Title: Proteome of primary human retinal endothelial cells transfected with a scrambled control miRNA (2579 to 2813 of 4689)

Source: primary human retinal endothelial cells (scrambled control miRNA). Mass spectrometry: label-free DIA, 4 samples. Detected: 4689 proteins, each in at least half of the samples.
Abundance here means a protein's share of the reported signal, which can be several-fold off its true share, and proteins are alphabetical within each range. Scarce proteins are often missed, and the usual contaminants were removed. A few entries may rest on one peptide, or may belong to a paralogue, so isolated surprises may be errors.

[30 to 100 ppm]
ABLIM1
ABR
ACBD3
ACSL1
ACSS2
ADAM17
AFDN
AFG2A
AFG2B
AHCTF1
AKAP13
ALDH3A2
ALG5
ALKBH8
ANKRD28
ANP32E
ARFGEF1
ARFIP1
ARHGEF15
ARMC10
ARMT1
ASAP1
ASH2L
ASMTL
ASNS
ATP6V1D
ATP6V1H
BGN
BMS1
BNIP2
BPGM
BROX
CALCRL
CASP4
CCNK
CCZ1B/CCZ1
CDC42EP1
CDH13
CDK16
CHCHD2
CHD8
CHERP
CHMP4A
CHMP7
CLASP1
CLIP2
CLPB
COG3
CSNK2B
CTHRC1
CTU2
CUSTOS
CYB5R1
CYHR1
DCAF7
DCBLD2
DCTN3
DDX56
DGKA
DMD
DNAJC1
DNPEP
DPCD
DPF2
DPH5
DST
DUSP23
EEFSEC
EFL1
ELMOD2
ELP2
EMC3
EPHB4
ERAL1
ERGIC2
ERI1
EXOSC10
FAM107B
FBN1
FECH
FGD4
FGF2
FMR1
FUT11
GAK
GATAD2A
GFM2
GLMN
GNB4
GOLGA2
GRAP
GRWD1
HDAC7
HECTD3
HMGCS1
HMOX2
HPCAL1
HS1BP3
ICAM1
IGFBP2
IPO11
ISY1
JPT1
KDM1A
KIF13B
KIF1B
KLC2
L3MBTL3
LDAH
LMAN2L
LMF2
LRRC8C
LYPLA1
MAN1B1
MAPK14
MAVS
ME3
MEAK7
MICALL2
MLKL
MPHOSPH10
MRPL13
MRPL28
MRPL48
MRPS15
MTARC2
MTR
MYADM
MYO10
NAPG
NCAPH
NDUFA4
NDUFB8
NDUFS4
NELFA
NEMF
NFIB
NOB1
NOC2L
NOP10
NOP9
NOTCH1
NPM3
NRBP1
NRM
NUBP2
NUDCD2
NUMBL
OSBPL3
OSGEP
OVCA2
PANK4
PAPOLA
PDHX
PEAR1
PIP5K1A
PLEKHA1
PLPP3
PLRG1
POGZ
PPCS
PPP1R13L
PPP1R8
PPP2R5E
PSME4
PTPN23
PTPRF
PURB
QTRT2
RASA3
RBM15B
RBM22
RBM26
RBM42
RCL1
RFC3
RGS3
RHOT2
RIGI
RIPK1
RPL36A
RRM2
RRM2B
RRP8
SARS2
SCARF1
SEC14L2
SGPL1
SIGMAR1
SLC12A2
SLC16A1
SLC44A1
SLTM
SMAP1
SMYD3
SNCG
SPCS1
SPRYD4
SRGAP2
STK38
STK38L
SULF2
SYNE2
SYNJ2
TES
TFCP2
THUMPD1
TIMM23
TMCC3
TMEM205
TNIK
TOMM20
TOR4A
TRIP12
TRIP6
TRMT1
TUBGCP2
TXNDC12
UBL5
UBXN4
UBXN7
UCK2
UTP18
VAPB
VPS33A
VPS35L
VPS36
VPS45
WASHC2A
WDR12
XRN1
YIF1B
YTHDF1
ZC3HC1
ZNF598